# Fnip1 – Folliculin interacting protein 1 in Rattus norvegicus

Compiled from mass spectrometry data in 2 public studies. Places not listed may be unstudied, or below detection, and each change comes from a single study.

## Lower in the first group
- thapsigargin 200 nM (16 h) vs untreated, in rat INS-1E insulinoma cells: 1.9x (n=2)
- thapsigargin 200 nM (24 h) vs untreated, in rat INS-1E insulinoma cells: 1.8x (n=2)

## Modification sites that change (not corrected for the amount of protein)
- S194 and/or S195 phosphorylation (F1LUD4): DNP vs untreated, in differentiated rat L6 myotubes: quantified only in DNP (n=4)
- S194 and/or S195 phosphorylation (F1LUD4): aripiprazole vs untreated, in differentiated rat L6 myotubes: quantified only in aripiprazole (n=4)